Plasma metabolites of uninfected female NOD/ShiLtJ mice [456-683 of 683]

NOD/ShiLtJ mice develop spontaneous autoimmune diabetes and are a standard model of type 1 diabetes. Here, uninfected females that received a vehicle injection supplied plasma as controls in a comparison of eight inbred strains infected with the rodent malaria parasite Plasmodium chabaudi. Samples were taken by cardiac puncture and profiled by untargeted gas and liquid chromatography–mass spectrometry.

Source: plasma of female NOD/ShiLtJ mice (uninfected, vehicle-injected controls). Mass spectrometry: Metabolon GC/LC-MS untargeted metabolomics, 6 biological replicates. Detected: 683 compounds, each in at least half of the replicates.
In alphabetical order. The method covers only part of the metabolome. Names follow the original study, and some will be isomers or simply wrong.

N-Acetylhistidine; N-Acetylhomocitrulline; N-Acetylisoleucine; N-Acetylisoputreanine (tentative); N-Acetylkynurenine; N-Acetylleucine; N-Acetylmethionine; N-Acetylneuraminic acid; N-Acetylphenylalanine; N-Acetylputrescine; N-Acetylserine; N-Acetyltaurine; N-Acetylthreonine; N-Acetyltryptophan; N-Acetyltyrosine; N-Acetylvaline; N-delta-Acetylornithine; N-Formylanthranilic acid; N-Formylmethionine; N-Glycolylneuraminic acid: seen in 4 of 6.
N-Linoleoyltaurine (tentative); N-Methylproline; N-Monomethylarginine; N-Octanoylglycine; N-Oleoyltaurine; N-Palmitoyltaurine: seen in 4 of 6; N-Stearoyltaurine; N1-Acetylspermidine; N1-Methyl-2-pyridone-5-carboxamide; N2,N2-Dimethylguanosine; N2,N5-Diacetylornithine; N2,N6-Diacetyllysine; N4-Acetylcytidine; N6,N6,N6-Trimethyllysine; N6,N6-Dimethyllysine: seen in 4 of 6; N6-Acetyllysine; N6-Carbamoylthreonyladenosine; N6-Methyllysine; Nicotinamide; Nicotinamide N-oxide.
Nicotinamide riboside; Nicotinic acid riboside; Nonadecanedioic acid: seen in 5 of 6; Nonadecanoic acid; O-Sulfotyrosine; Octadecadienedioic acid (tentative); Octadecanedioic acid; Octadecenedioic acid (tentative); Oleic acid or Vaccenic acid; Oleoyl ethanolamide; Ophthalmic acid; Ornithine; Orotic acid; Orotidine; Palmitic acid; Palmitoleic acid; Palmitoyl ethanolamide; Pantothenic acid; PC 14:0/16:0: seen in 5 of 6; PC 14:0/20:4 (tentative).
PC 16:0/16:0; PC 16:0/16:1 (tentative); PC 16:0/18:0; PC 16:0/18:1; PC 16:0/18:2; PC 16:0/18:3 (tentative); PC 16:0/20:4; PC 16:0/22:6; PC 16:1/18:2 (tentative); PC 16:1/18:3 (tentative); PC 18:0/18:1; PC 18:0/18:2 (tentative); PC 18:0/20:4; PC 18:0/22:6; PC 18:1/18:2 (tentative): seen in 3 of 6; PC 18:1/22:6 (tentative); PC 18:2/18:2; PC 18:2/18:3 (tentative); PC 18:2/20:4 (tentative); PC P-16:0/16:0 (tentative).
PC P-16:0/18:1 (tentative); PC P-16:0/18:2 (tentative); PC P-16:0/20:4 (tentative); PE 16:0/16:0 (tentative); PE 16:0/18:1; PE 16:0/18:2; PE 16:0/20:4 (tentative); PE 16:0/22:6 (tentative); PE 18:0/18:1; PE 18:0/18:2 (tentative); PE 18:0/20:4; PE 18:0/22:6 (tentative); PE 18:1/18:2 (tentative); PE 18:1/20:4 (tentative); PE 18:1/22:6 (tentative); PE 18:2/18:2 (tentative); PE 18:2/20:4 (tentative); PE P-16:0/18:1 (tentative); PE P-16:0/18:2 (tentative); PE P-16:0/20:4 (tentative).
PE P-18:0/18:2 (tentative); PE P-18:0/20:4 (tentative); Pentadecanoic acid; PG 18:0/18:1: seen in 3 of 6; Phenol glucuronide; Phenol sulfate; Phenylacetic acid; Phenylacetylcarnitine: seen in 5 of 6; Phenylacetylglycine; Phenylalanine; Phenyllactic acid; Phenylpropionylglycine: seen in 3 of 6; Phenylpyruvic acid; Phosphate; Phosphocholine; Phosphoethanolamine; PI 16:0/18:1 (tentative); PI 16:0/18:2; PI 16:0/20:4 (tentative); PI 18:0/18:2.
PI 18:0/20:4; PI 18:1/20:4 (tentative); Picolinic acid; Pimelic acid; Pimeloylcarnitine or 3-Methyladipoylcarnitine; Pipecolic acid; Pro-Hyp-Pro; Proline; Propionylglycine: seen in 5 of 6; Pseudouridine; Putrescine; Pyridoxal; Pyridoxamine; Pyroglutamic acid; Pyroglutamine (tentative): seen in 5 of 6; Pyruvic acid; Quinolinic acid; Retinal; Retinol; Ribitol.
Riboflavin; Ribonic acid; Ribulonic acid or Xylulonic acid (tentative); S-Adenosylhomocysteine; S-Methylcysteine; S-Methylglutathione; S-Methylmethionine; S-Sulfocysteine; Salicylic acid; Salicyluric acid: seen in 5 of 6; Sarcosine; Sebacic acid; Serine; Serotonin; SM 18:0;O2/16:0 (tentative); SM 18:0;O2/22:0 (tentative); SM 18:1;O2/16:0;O (tentative); SM 18:1;O2/18:0; SM 18:1;O2/20:2 or SM 18:2;O2/20:1 or SM 16:1;O2/22:2 (tentative); SM 18:1;O2/22:0 (tentative).
SM 18:1;O2/23:0 (tentative); SM 18:1;O2/24:0; SM 18:2;O2/18:1 (tentative); SM 18:2;O2/23:1 (tentative); SM 18:2;O2/24:2 (tentative); SM 32:1;O2 (tentative); SM 32:2;O2 (tentative); SM 33:1;O2 (tentative); SM 34:1;O2; SM 34:2;O2 (tentative); SM 35:1;O2; SM 36:0;O2 (tentative); SM 36:2;O2; SM 37:1;O2 (tentative); SM 38:0;O2 (tentative): seen in 5 of 6; SM 38:1;O2 (tentative); SM 38:2;O2 (tentative); SM 39:1;O2 (tentative); SM 39:2;O2 (tentative); SM 40:2;O2 (tentative).
SM 40:3;O2 (tentative); SM 41:2;O2 (tentative); SM 42:2;O2 (tentative); SM 42:3;O2 (tentative); SM 43:1;O2 (tentative); Spermidine; Sphingadienine; Sphinganine; Sphinganine 1-phosphate; Sphingosine; Sphingosine 1-phosphate; Stachydrine; Stearic acid; Stearidonic acid; Stearoyl ethanolamide; Suberic acid; Succinic acid; Succinylcarnitine; Sulfate (tentative); Taurine.
Tetradecadienedioic acid (tentative); Tetradecanedioic acid; Thiamine; Thioproline; Threonic acid; Threonine; Thymidine; Thymine: seen in 5 of 6; Thyroxine; Tiglylcarnitine; Tiglylglycine; trans-4-Hydroxyproline; Trigonelline; Trimethylamine N-oxide; Tryptophan; Tyrosine; Undecanedioic acid: seen in 3 of 6; Uracil; Urea; Uric acid.
Uridine; Ursocholic acid; Ursodeoxycholic acid: seen in 5 of 6; Valerylglycine; Valine; Xanthosine; Xanthurenic acid; Xylose: seen in 5 of 6.